## Cricetulus griseus Proteasome subunit alpha type-7 (I79_002199)

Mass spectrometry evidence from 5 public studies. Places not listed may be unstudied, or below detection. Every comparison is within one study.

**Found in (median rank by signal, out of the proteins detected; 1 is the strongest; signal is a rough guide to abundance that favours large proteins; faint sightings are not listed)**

* CHO-K1 cells: #160 of 4400 (3 studies, 130 to 590)
* CHO-K1GS cells: #230 of 4700 (1 study)

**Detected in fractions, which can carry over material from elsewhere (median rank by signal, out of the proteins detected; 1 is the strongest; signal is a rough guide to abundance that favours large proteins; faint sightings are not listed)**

* CHO cells, subcellular fractions pooled: #290 of 4600 (1 study)
* CHO cells, culture medium: #220 of 1400 (1 study)